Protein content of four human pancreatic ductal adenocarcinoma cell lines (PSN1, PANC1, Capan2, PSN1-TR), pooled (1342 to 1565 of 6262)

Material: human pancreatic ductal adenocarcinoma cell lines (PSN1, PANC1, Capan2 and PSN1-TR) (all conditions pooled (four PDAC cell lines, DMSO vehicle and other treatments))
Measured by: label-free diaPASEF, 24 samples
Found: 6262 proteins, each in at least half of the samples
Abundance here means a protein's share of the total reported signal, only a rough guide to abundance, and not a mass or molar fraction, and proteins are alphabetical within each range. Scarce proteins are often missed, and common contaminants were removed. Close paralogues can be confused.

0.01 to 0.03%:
{"gene": "AASDHPPT", "protein_id": "Q9NRN7", "protein_name": "L-aminoadipate-semialdehyde dehydrogenase-phosphopantetheinyl transferase"}
{"gene": "AATF", "protein_id": "Q9NY61", "protein_name": "Protein AATF"}
{"gene": "ACADSB", "protein_id": "P45954", "protein_name": "Short/branched chain specific acyl-CoA dehydrogenase, mitochondrial"}
{"gene": "ACP1", "protein_id": "P24666", "protein_name": "Low molecular weight phosphotyrosine protein phosphatase"}
{"gene": "ACSS1", "protein_id": "Q9NUB1", "protein_name": "Acetyl-coenzyme A synthetase 2-like, mitochondrial"}
{"gene": "AFAP1L2", "protein_id": "Q8N4X5", "protein_name": "Actin filament-associated protein 1-like 2"}
{"gene": "AFG3L2", "protein_id": "Q9Y4W6", "protein_name": "Mitochondrial inner membrane m-AAA protease component AFG3L2"}
{"gene": "AGO2", "protein_id": "Q9UKV8", "protein_name": "Protein argonaute-2"}
{"gene": "AIFM1", "protein_id": "O95831", "protein_name": "Apoptosis-inducing factor 1, mitochondrial"}
{"gene": "AKR1A1", "protein_id": "P14550", "protein_name": "Aldo-keto reductase family 1 member A1"}
{"gene": "ALDH1A3", "protein_id": "P47895", "protein_name": "Retinaldehyde dehydrogenase 3"}
{"gene": "ANKRD28", "protein_id": "O15084", "protein_name": "Serine/threonine-protein phosphatase 6 regulatory ankyrin repeat subunit A"}
{"gene": "ANXA3", "protein_id": "P12429", "protein_name": "Annexin A3"}
{"gene": "AP1G2", "protein_id": "O75843", "protein_name": "AP-1 complex subunit gamma-like 2"}
{"gene": "AP2M1", "protein_id": "Q96CW1", "protein_name": "AP-2 complex subunit mu"}
{"gene": "AQR", "protein_id": "O60306", "protein_name": "RNA helicase aquarius"}
{"gene": "ARHGAP21", "protein_id": "Q5T5U3", "protein_name": "Rho GTPase-activating protein 21"}
{"gene": "ARPC5", "protein_id": "O15511", "protein_name": "Actin-related protein 2/3 complex subunit 5"}
{"gene": "ATG3", "protein_id": "Q9NT62", "protein_name": "Ubiquitin-like-conjugating enzyme ATG3"}
{"gene": "ATP1B1", "protein_id": "P05026", "protein_name": "Sodium/potassium-transporting ATPase subunit beta-1"}
{"gene": "ATP6V1B2", "protein_id": "P21281", "protein_name": "V-type proton ATPase subunit B, brain isoform"}
{"gene": "BABAM2", "protein_id": "Q9NXR7", "protein_name": "BRISC and BRCA1-A complex member 2"}
{"gene": "BAG2", "protein_id": "O95816", "protein_name": "BAG family molecular chaperone regulator 2"}
{"gene": "BAIAP2L1", "protein_id": "Q9UHR4", "protein_name": "BAR/IMD domain-containing adapter protein 2-like 1"}
{"gene": "BID", "protein_id": "P55957", "protein_name": "BH3-interacting domain death agonist"}
{"gene": "BPNT1", "protein_id": "O95861", "protein_name": "3'(2'),5'-bisphosphate nucleotidase 1"}
{"gene": "CAB39", "protein_id": "Q9Y376", "protein_name": "Calcium-binding protein 39"}
{"gene": "CAMK2D", "protein_id": "Q13557", "protein_name": "Calcium/calmodulin-dependent protein kinase type II subunit delta"}
{"gene": "CAPN1", "protein_id": "P07384", "protein_name": "Calpain-1 catalytic subunit"}
{"gene": "CAVIN1", "protein_id": "Q6NZI2", "protein_name": "Caveolae-associated protein 1"}
{"gene": "CBR1", "protein_id": "P16152", "protein_name": "Carbonyl reductase [NADPH] 1"}
{"gene": "CCAR1", "protein_id": "Q8IX12", "protein_name": "Cell division cycle and apoptosis regulator protein 1"}
{"gene": "CD2AP", "protein_id": "Q9Y5K6", "protein_name": "CD2-associated protein"}
{"gene": "CD46", "protein_id": "P15529", "protein_name": "Membrane cofactor protein"}
{"gene": "CDC23", "protein_id": "Q9UJX2", "protein_name": "Cell division cycle protein 23 homolog"}
{"gene": "CDK5RAP1", "protein_id": "Q96SZ6", "protein_name": "Mitochondrial tRNA methylthiotransferase CDK5RAP1"}
{"gene": "CDK5RAP3", "protein_id": "Q96JB5", "protein_name": "CDK5 regulatory subunit-associated protein 3"}
{"gene": "CDK6", "protein_id": "Q00534", "protein_name": "Cyclin-dependent kinase 6"}
{"gene": "CHMP4B", "protein_id": "Q9H444", "protein_name": "Charged multivesicular body protein 4b"}
{"gene": "CHMP5", "protein_id": "Q9NZZ3", "protein_name": "Charged multivesicular body protein 5"}
{"gene": "CHTOP", "protein_id": "Q9Y3Y2", "protein_name": "Chromatin target of PRMT1 protein"}
{"gene": "CHURC1", "protein_id": "Q8WUH1", "protein_name": "Protein Churchill"}
{"gene": "CIAPIN1", "protein_id": "Q6FI81", "protein_name": "Anamorsin"}
{"gene": "CLASP2", "protein_id": "O75122", "protein_name": "CLIP-associating protein 2"}
{"gene": "CNN2", "protein_id": "Q99439", "protein_name": "Calponin-2"}
{"gene": "COG6", "protein_id": "Q9Y2V7", "protein_name": "Conserved oligomeric Golgi complex subunit 6"}
{"gene": "COPG2", "protein_id": "Q9UBF2", "protein_name": "Coatomer subunit gamma-2"}
{"gene": "CPD", "protein_id": "O75976", "protein_name": "Carboxypeptidase D"}
{"gene": "CPSF1", "protein_id": "Q10570", "protein_name": "Cleavage and polyadenylation specificity factor subunit 1"}
{"gene": "CS", "protein_id": "O75390", "protein_name": "Citrate synthase, mitochondrial"}
{"gene": "CSRP1", "protein_id": "P21291", "protein_name": "Cysteine and glycine-rich protein 1"}
{"gene": "CUL4A", "protein_id": "Q13619", "protein_name": "Cullin-4A"}
{"gene": "CUSTOS", "protein_id": "Q96C57", "protein_name": "Protein CUSTOS"}
{"gene": "DARS2", "protein_id": "Q6PI48", "protein_name": "Aspartate--tRNA ligase, mitochondrial"}
{"gene": "DBR1", "protein_id": "Q9UK59", "protein_name": "Lariat debranching enzyme"}
{"gene": "DDI2", "protein_id": "Q5TDH0", "protein_name": "Protein DDI1 homolog 2"}
{"gene": "DDOST", "protein_id": "P39656", "protein_name": "Dolichyl-diphosphooligosaccharide--protein glycosyltransferase 48 kDa subunit"}
{"gene": "DHCR24", "protein_id": "Q15392", "protein_name": "Delta(24)-sterol reductase"}
{"gene": "DIABLO", "protein_id": "Q9NR28", "protein_name": "Diablo IAP-binding mitochondrial protein"}
{"gene": "DIP2B", "protein_id": "Q9P265", "protein_name": "Disco-interacting protein 2 homolog B"}
{"gene": "DNAJA2", "protein_id": "O60884", "protein_name": "DnaJ homolog subfamily A member 2"}
{"gene": "DNPEP", "protein_id": "Q9ULA0", "protein_name": "Aspartyl aminopeptidase"}
{"gene": "ECE1", "protein_id": "P42892", "protein_name": "Endothelin-converting enzyme 1"}
{"gene": "EDARADD", "protein_id": "Q8WWZ3", "protein_name": "Ectodysplasin-A receptor-associated adapter protein"}
{"gene": "EEF1E1", "protein_id": "O43324", "protein_name": "Eukaryotic translation elongation factor 1 epsilon-1"}
{"gene": "EIF4G3", "protein_id": "O43432", "protein_name": "Eukaryotic translation initiation factor 4 gamma 3"}
{"gene": "ENAH", "protein_id": "Q8N8S7", "protein_name": "Protein enabled homolog"}
{"gene": "EPB41L2", "protein_id": "O43491", "protein_name": "Band 4.1-like protein 2"}
{"gene": "ERCC6L", "protein_id": "Q2NKX8", "protein_name": "DNA excision repair protein ERCC-6-like"}
{"gene": "EXOSC4", "protein_id": "Q9NPD3", "protein_name": "Exosome complex component RRP41"}
{"gene": "GATD3", "protein_id": "P0DPI2", "protein_name": "Glutamine amidotransferase-like class 1 domain-containing protein 3, mitochondrial"}
{"gene": "GDI1", "protein_id": "P31150", "protein_name": "Rab GDP dissociation inhibitor alpha"}
{"gene": "GLOD4", "protein_id": "Q9HC38", "protein_name": "Glyoxalase domain-containing protein 4"}
{"gene": "GLRX3", "protein_id": "O76003", "protein_name": "Glutaredoxin-3"}
{"gene": "GNPDA1", "protein_id": "P46926", "protein_name": "Glucosamine-6-phosphate deaminase 1"}
{"gene": "GOT2", "protein_id": "P00505", "protein_name": "Aspartate aminotransferase, mitochondrial"}
{"gene": "GRWD1", "protein_id": "Q9BQ67", "protein_name": "Glutamate-rich WD repeat-containing protein 1"}
{"gene": "GTPBP4", "protein_id": "Q9BZE4", "protein_name": "GTP-binding protein 4"}
{"gene": "GVINP1", "protein_id": "Q7Z2Y8", "protein_name": "Interferon-induced very large GTPase 1"}
{"gene": "H1-10", "protein_id": "Q92522", "protein_name": "Histone H1.10"}
{"gene": "H1-2", "protein_id": "P16403", "protein_name": "Histone H1.2"}
{"gene": "H2BC26", "protein_id": "Q8N257", "protein_name": "Histone H2B type 3-B"}
{"gene": "HDAC1", "protein_id": "Q13547", "protein_name": "Histone deacetylase 1"}
{"gene": "HEXIM1", "protein_id": "O94992", "protein_name": "Protein HEXIM1"}
{"gene": "HIBCH", "protein_id": "Q6NVY1", "protein_name": "3-hydroxyisobutyryl-CoA hydrolase, mitochondrial"}
{"gene": "HSPA4L", "protein_id": "O95757", "protein_name": "Heat shock 70 kDa protein 4L"}
{"gene": "IDH2", "protein_id": "P48735", "protein_name": "Isocitrate dehydrogenase [NADP], mitochondrial"}
{"gene": "IDH3G", "protein_id": "P51553", "protein_name": "Isocitrate dehydrogenase [NAD] subunit gamma, mitochondrial"}
{"gene": "IGF2BP3", "protein_id": "O00425", "protein_name": "Insulin-like growth factor 2 mRNA-binding protein 3"}
{"gene": "IGF2R", "protein_id": "P11717", "protein_name": "Cation-independent mannose-6-phosphate receptor"}
{"gene": "IKBIP", "protein_id": "Q70UQ0", "protein_name": "Inhibitor of nuclear factor kappa-B kinase-interacting protein"}
{"gene": "ITPR3", "protein_id": "Q14573", "protein_name": "Inositol 1,4,5-trisphosphate-gated calcium channel ITPR3"}
{"gene": "JPT1", "protein_id": "Q9UK76", "protein_name": "Jupiter microtubule associated homolog 1"}
{"gene": "KLC1", "protein_id": "Q07866", "protein_name": "Kinesin light chain 1"}
{"gene": "KLHDC4", "protein_id": "Q8TBB5", "protein_name": "Kelch domain-containing protein 4"}
{"gene": "LARP4", "protein_id": "Q71RC2", "protein_name": "La-related protein 4"}
{"gene": "LARS2", "protein_id": "Q15031", "protein_name": "Leucine--tRNA ligase, mitochondrial"}
{"gene": "LGMN", "protein_id": "Q99538", "protein_name": "Legumain"}
{"gene": "LIMS1", "protein_id": "P48059", "protein_name": "LIM and senescent cell antigen-like-containing domain protein 1"}
{"gene": "LSM2", "protein_id": "Q9Y333", "protein_name": "U6 snRNA-associated Sm-like protein LSm2"}
{"gene": "MAP1B", "protein_id": "P46821", "protein_name": "Microtubule-associated protein 1B"}
{"gene": "MDC1", "protein_id": "Q14676", "protein_name": "Mediator of DNA damage checkpoint protein 1"}
{"gene": "METTL13", "protein_id": "Q8N6R0", "protein_name": "eEF1A lysine and N-terminal methyltransferase"}
{"gene": "MMS19", "protein_id": "Q96T76", "protein_name": "MMS19 nucleotide excision repair protein homolog"}
{"gene": "MRPL24", "protein_id": "Q96A35", "protein_name": "Large ribosomal subunit protein uL24m"}
{"gene": "MRPL50", "protein_id": "Q8N5N7", "protein_name": "Large ribosomal subunit protein mL50"}
{"gene": "MRPL53", "protein_id": "Q96EL3", "protein_name": "Large ribosomal subunit protein mL53"}
{"gene": "MRPL57", "protein_id": "Q9BQC6", "protein_name": "Large ribosomal subunit protein mL63"}
{"gene": "MTREX", "protein_id": "P42285", "protein_name": "Exosome RNA helicase MTR4"}
{"gene": "MYDGF", "protein_id": "Q969H8", "protein_name": "Myeloid-derived growth factor"}
{"gene": "MYO1D", "protein_id": "O94832", "protein_name": "Unconventional myosin-Id"}
{"gene": "NAA25", "protein_id": "Q14CX7", "protein_name": "N-alpha-acetyltransferase 25, NatB auxiliary subunit"}
{"gene": "NARS1", "protein_id": "O43776", "protein_name": "Asparagine--tRNA ligase, cytoplasmic"}
{"gene": "NCAPG", "protein_id": "Q9BPX3", "protein_name": "Condensin complex subunit 3"}
{"gene": "NCAPH", "protein_id": "Q15003", "protein_name": "Condensin complex subunit 2"}
{"gene": "NDUFB10", "protein_id": "O96000", "protein_name": "NADH dehydrogenase [ubiquinone] 1 beta subcomplex subunit 10"}
{"gene": "NDUFB9", "protein_id": "Q9Y6M9", "protein_name": "NADH dehydrogenase [ubiquinone] 1 beta subcomplex subunit 9"}
{"gene": "NDUFS2", "protein_id": "O75306", "protein_name": "NADH dehydrogenase [ubiquinone] iron-sulfur protein 2, mitochondrial"}
{"gene": "NDUFV1", "protein_id": "P49821", "protein_name": "NADH dehydrogenase [ubiquinone] flavoprotein 1, mitochondrial"}
{"gene": "NEDD4", "protein_id": "P46934", "protein_name": "E3 ubiquitin-protein ligase NEDD4"}
{"gene": "NHLRC2", "protein_id": "Q8NBF2", "protein_name": "NHL repeat-containing protein 2"}
{"gene": "NLN", "protein_id": "Q9BYT8", "protein_name": "Neurolysin, mitochondrial"}
{"gene": "NOC4L", "protein_id": "Q9BVI4", "protein_name": "Nucleolar complex protein 4 homolog"}
{"gene": "NOMO1", "protein_id": "Q15155", "protein_name": "BOS complex subunit NOMO1"}
{"gene": "NOP16", "protein_id": "Q9Y3C1", "protein_name": "Nucleolar protein 16"}
{"gene": "NUB1", "protein_id": "Q9Y5A7", "protein_name": "NEDD8 ultimate buster 1"}
{"gene": "NUDCD1", "protein_id": "Q96RS6", "protein_name": "NudC domain-containing protein 1"}
{"gene": "NUP160", "protein_id": "Q12769", "protein_name": "Nuclear pore complex protein Nup160"}
{"gene": "NUP188", "protein_id": "Q5SRE5", "protein_name": "Nucleoporin NUP188"}
{"gene": "NUP214", "protein_id": "P35658", "protein_name": "Nuclear pore complex protein Nup214"}
{"gene": "OCRL", "protein_id": "Q01968", "protein_name": "Inositol polyphosphate 5-phosphatase OCRL"}
{"gene": "ODAD1", "protein_id": "Q96M63", "protein_name": "Outer dynein arm-docking complex subunit 1"}
{"gene": "ODAD2", "protein_id": "Q5T2S8", "protein_name": "Outer dynein arm-docking complex subunit 2"}
{"gene": "OPA1", "protein_id": "O60313", "protein_name": "Dynamin-like GTPase OPA1, mitochondrial"}
{"gene": "ORC4", "protein_id": "O43929", "protein_name": "Origin recognition complex subunit 4"}
{"gene": "OSBPL3", "protein_id": "Q9H4L5", "protein_name": "Oxysterol-binding protein-related protein 3"}
{"gene": "PAPSS1", "protein_id": "O43252", "protein_name": "Bifunctional 3'-phosphoadenosine 5'-phosphosulfate synthase 1"}
{"gene": "PDAP1", "protein_id": "Q13442", "protein_name": "28 kDa heat- and acid-stable phosphoprotein"}
{"gene": "PDS5A", "protein_id": "Q29RF7", "protein_name": "Sister chromatid cohesion protein PDS5 homolog A"}
{"gene": "PGLS", "protein_id": "O95336", "protein_name": "6-phosphogluconolactonase"}
{"gene": "PHB1", "protein_id": "P35232", "protein_name": "Prohibitin 1"}
{"gene": "PHF5A", "protein_id": "Q7RTV0", "protein_name": "PHD finger-like domain-containing protein 5A"}
{"gene": "PHPT1", "protein_id": "Q9NRX4", "protein_name": "14 kDa phosphohistidine phosphatase"}
{"gene": "PKNOX1", "protein_id": "P55347", "protein_name": "Homeobox protein PKNOX1"}
{"gene": "PLXNB2", "protein_id": "O15031", "protein_name": "Plexin-B2"}
{"gene": "PML", "protein_id": "P29590", "protein_name": "Protein PML"}
{"gene": "PMPCA", "protein_id": "Q10713", "protein_name": "Mitochondrial-processing peptidase subunit alpha"}
{"gene": "PNN", "protein_id": "Q9H307", "protein_name": "Pinin"}
{"gene": "PNPO", "protein_id": "Q9NVS9", "protein_name": "Pyridoxine-5'-phosphate oxidase"}
{"gene": "PPIG", "protein_id": "Q13427", "protein_name": "Peptidyl-prolyl cis-trans isomerase G"}
{"gene": "PPP1R10", "protein_id": "Q96QC0", "protein_name": "Serine/threonine-protein phosphatase 1 regulatory subunit 10"}
{"gene": "PPP2CA", "protein_id": "P67775", "protein_name": "Serine/threonine-protein phosphatase 2A catalytic subunit alpha isoform"}
{"gene": "PPP2R1B", "protein_id": "P30154", "protein_name": "Serine/threonine-protein phosphatase 2A 65 kDa regulatory subunit A beta isoform"}
{"gene": "PRRC2A", "protein_id": "P48634", "protein_name": "Protein PRRC2A"}
{"gene": "PSAT1", "protein_id": "Q9Y617", "protein_name": "Phosphoserine aminotransferase"}
{"gene": "PSIP1", "protein_id": "O75475", "protein_name": "PC4 and SFRS1-interacting protein"}
{"gene": "PSMB2", "protein_id": "P49721", "protein_name": "Proteasome subunit beta type-2"}
{"gene": "PTGR1", "protein_id": "Q14914", "protein_name": "Prostaglandin reductase 1"}
{"gene": "RAE1", "protein_id": "P78406", "protein_name": "mRNA export factor RAE1"}
{"gene": "RANBP6", "protein_id": "O60518", "protein_name": "Ran-binding protein 6"}
{"gene": "RBM27", "protein_id": "Q9P2N5", "protein_name": "RNA-binding protein 27"}
{"gene": "RBM4", "protein_id": "Q9BWF3", "protein_name": "RNA-binding protein 4"}
{"gene": "RFC4", "protein_id": "P35249", "protein_name": "Replication factor C subunit 4"}
{"gene": "RPA1", "protein_id": "P27694", "protein_name": "Replication protein A 70 kDa DNA-binding subunit"}
{"gene": "RPAP3", "protein_id": "Q9H6T3", "protein_name": "RNA polymerase II-associated protein 3"}
{"gene": "RPF2", "protein_id": "Q9H7B2", "protein_name": "Ribosome production factor 2 homolog"}
{"gene": "RRP1", "protein_id": "P56182", "protein_name": "Ribosomal RNA processing protein 1 homolog A"}
{"gene": "RRP9", "protein_id": "O43818", "protein_name": "U3 small nucleolar RNA-interacting protein 2"}
{"gene": "SAMM50", "protein_id": "Q9Y512", "protein_name": "Sorting and assembly machinery component 50 homolog"}
{"gene": "SARNP", "protein_id": "P82979", "protein_name": "SAP domain-containing ribonucleoprotein"}
{"gene": "SCAF8", "protein_id": "Q9UPN6", "protein_name": "SR-related and CTD-associated factor 8"}
{"gene": "SCAMP1", "protein_id": "O15126", "protein_name": "Secretory carrier-associated membrane protein 1"}
{"gene": "SCP2", "protein_id": "P22307", "protein_name": "Sterol carrier protein 2"}
{"gene": "SEC23B", "protein_id": "Q15437", "protein_name": "Protein transport protein Sec23B"}
{"gene": "SEPTIN10", "protein_id": "Q9P0V9", "protein_name": "Septin-10"}
{"gene": "SERPINB6", "protein_id": "P35237", "protein_name": "Serpin B6"}
{"gene": "SF3A2", "protein_id": "Q15428", "protein_name": "Splicing factor 3A subunit 2"}
{"gene": "SF3B5", "protein_id": "Q9BWJ5", "protein_name": "Splicing factor 3B subunit 5"}
{"gene": "SFXN1", "protein_id": "Q9H9B4", "protein_name": "Sideroflexin-1"}
{"gene": "SH2D4B", "protein_id": "Q5SQS7", "protein_name": "SH2 domain-containing protein 4B"}
{"gene": "SH3BGRL", "protein_id": "O75368", "protein_name": "Adapter SH3BGRL"}
{"gene": "SLC25A12", "protein_id": "O75746", "protein_name": "Electrogenic aspartate/glutamate antiporter SLC25A12, mitochondrial"}
{"gene": "SLC30A1", "protein_id": "Q9Y6M5", "protein_name": "Proton-coupled zinc antiporter SLC30A1"}
{"gene": "SMC3", "protein_id": "Q9UQE7", "protein_name": "Structural maintenance of chromosomes protein 3"}
{"gene": "SMCHD1", "protein_id": "A6NHR9", "protein_name": "Structural maintenance of chromosomes flexible hinge domain-containing protein 1"}
{"gene": "SNRPA1", "protein_id": "P09661", "protein_name": "U2 small nuclear ribonucleoprotein A'"}
{"gene": "SNX3", "protein_id": "O60493", "protein_name": "Sorting nexin-3"}
{"gene": "SNX9", "protein_id": "Q9Y5X1", "protein_name": "Sorting nexin-9"}
{"gene": "SPR", "protein_id": "P35270", "protein_name": "Sepiapterin reductase"}
{"gene": "SRSF2", "protein_id": "Q01130", "protein_name": "Serine/arginine-rich splicing factor 2"}
{"gene": "STK39", "protein_id": "Q9UEW8", "protein_name": "STE20/SPS1-related proline-alanine-rich protein kinase"}
{"gene": "STRN", "protein_id": "O43815", "protein_name": "Striatin"}
{"gene": "STXBP3", "protein_id": "O00186", "protein_name": "Syntaxin-binding protein 3"}
{"gene": "SUCLA2", "protein_id": "Q9P2R7", "protein_name": "Succinate--CoA ligase [ADP-forming] subunit beta, mitochondrial"}
{"gene": "SUN1", "protein_id": "O94901", "protein_name": "SUN domain-containing protein 1"}
{"gene": "TAP2", "protein_id": "Q03519", "protein_name": "Antigen peptide transporter 2"}
{"gene": "TATDN1", "protein_id": "Q6P1N9", "protein_name": "Deoxyribonuclease TATDN1"}
{"gene": "TBCB", "protein_id": "Q99426", "protein_name": "Tubulin-folding cofactor B"}
{"gene": "TBL3", "protein_id": "Q12788", "protein_name": "Transducin beta-like protein 3"}
{"gene": "TCP11L1", "protein_id": "Q9NUJ3", "protein_name": "T-complex protein 11-like protein 1"}
{"gene": "THOC5", "protein_id": "Q13769", "protein_name": "THO complex subunit 5"}
{"gene": "TIMM9", "protein_id": "Q9Y5J7", "protein_name": "Mitochondrial import inner membrane translocase subunit Tim9"}
{"gene": "TMEM109", "protein_id": "Q9BVC6", "protein_name": "Voltage-gated monoatomic cation channel TMEM109"}
{"gene": "TNIK", "protein_id": "Q9UKE5", "protein_name": "TRAF2 and NCK-interacting protein kinase"}
{"gene": "TNS3", "protein_id": "Q68CZ2", "protein_name": "Tensin-3"}
{"gene": "TPR", "protein_id": "P12270", "protein_name": "Nucleoprotein TPR"}
{"gene": "TRA2A", "protein_id": "Q13595", "protein_name": "Transformer-2 protein homolog alpha"}
{"gene": "TRMT11", "protein_id": "Q7Z4G4", "protein_name": "tRNA (guanine(10)-N(2))-methyltransferase TRMT11"}
{"gene": "TSR1", "protein_id": "Q2NL82", "protein_name": "Pre-rRNA-processing protein TSR1 homolog"}
{"gene": "TSSC4", "protein_id": "Q9Y5U2", "protein_name": "U5 small nuclear ribonucleoprotein TSSC4"}
{"gene": "TUBGCP2", "protein_id": "Q9BSJ2", "protein_name": "Gamma-tubulin complex component 2"}
{"gene": "TXNDC5", "protein_id": "Q8NBS9", "protein_name": "Thioredoxin domain-containing protein 5"}
{"gene": "U2AF1", "protein_id": "Q01081", "protein_name": "Splicing factor U2AF 35 kDa subunit"}
{"gene": "UBE2L6", "protein_id": "O14933", "protein_name": "Ubiquitin/ISG15-conjugating enzyme E2 L6"}
{"gene": "USP14", "protein_id": "P54578", "protein_name": "Ubiquitin carboxyl-terminal hydrolase 14"}
{"gene": "VPS35", "protein_id": "Q96QK1", "protein_name": "Vacuolar protein sorting-associated protein 35"}
{"gene": "WDR11", "protein_id": "Q9BZH6", "protein_name": "WD repeat-containing protein 11"}
{"gene": "WDR4", "protein_id": "P57081", "protein_name": "tRNA (guanine-N(7)-)-methyltransferase non-catalytic subunit WDR4"}
{"gene": "WDR43", "protein_id": "Q15061", "protein_name": "WD repeat-containing protein 43"}
{"gene": "WDR87", "protein_id": "Q6ZQQ6", "protein_name": "WD repeat-containing protein 87"}
{"gene": "XPNPEP1", "protein_id": "Q9NQW7", "protein_name": "Xaa-Pro aminopeptidase 1"}
{"gene": "ZC3H14", "protein_id": "Q6PJT7", "protein_name": "Zinc finger CCCH domain-containing protein 14"}
{"gene": "ZNF326", "protein_id": "Q5BKZ1", "protein_name": "DBIRD complex subunit ZNF326"}
{"gene": "ZW10", "protein_id": "O43264", "protein_name": "Centromere/kinetochore protein zw10 homolog"}